== Equus caballus GPD1L, glycerol-3-phosphate dehydrogenase 1-like ==

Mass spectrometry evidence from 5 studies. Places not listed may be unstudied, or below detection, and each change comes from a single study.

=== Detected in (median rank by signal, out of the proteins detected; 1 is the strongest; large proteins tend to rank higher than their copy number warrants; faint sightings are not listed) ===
right ventricle: #280 of 4600 (1 study)
left ventricle: #290 of 3600 (2 studies, 280 to 300)
left atrium: #300 of 3100 (3 studies, 280 to 410)
right atrium: #340 of 3900 (2 studies, 310 to 380)
common digital extensor tendon: #360 of 3800 (1 study)
superficial digital flexor tendon: #400 of 4600 (1 study)
deep digital flexor tendon: #520 of 3900 (1 study)
endometrium: #460 of 2000 (1 study)